Gallus gallus Protein kinase domain-containing protein (SRPK1)

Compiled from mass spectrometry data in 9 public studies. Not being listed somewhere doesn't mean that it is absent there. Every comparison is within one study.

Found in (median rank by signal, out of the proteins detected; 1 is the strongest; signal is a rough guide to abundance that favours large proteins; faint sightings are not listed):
- midbrain — no. 660 of 5800 (1 study)
- bursa of Fabricius (Gallus gallus with Reticuloendotheliosis virus) — no. 960 of 5600 (1 study)
- DT40 cells — no. 980 of 5100 (2 studies, 890 to 1100)
- chondrogenic micromass culture — no. 2000 of 5900 (1 study)
- brain — no. 3100 of 6300 (1 study)
- liver — no. 3200 of 5300 (1 study)

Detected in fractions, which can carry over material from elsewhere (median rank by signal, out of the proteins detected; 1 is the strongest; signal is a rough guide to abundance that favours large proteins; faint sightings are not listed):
- DT40 cells, chromatin — no. 1400 of 5700 (1 study)

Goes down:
- day 15 vs day 1 of chondrogenic culture — chondrogenic micromass cultures from chicken embryonic limb bud chondroprogenitor cells — 2.1× (n=3)

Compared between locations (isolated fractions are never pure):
- migrasomes (collagen) vs cell body — Gallus gallus embryo cells — 1.4× lower (n=3)
- migrasomes (trypsin) vs cell body — Gallus gallus embryo cells — 1.5× lower (n=2)

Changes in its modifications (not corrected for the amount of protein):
- S402 phosphorylation (A0A1D5PFV9): 4 h incubation at 37.8 °C vs diapause — chicken embryos (blastoderm) — 1.4× higher (n=3)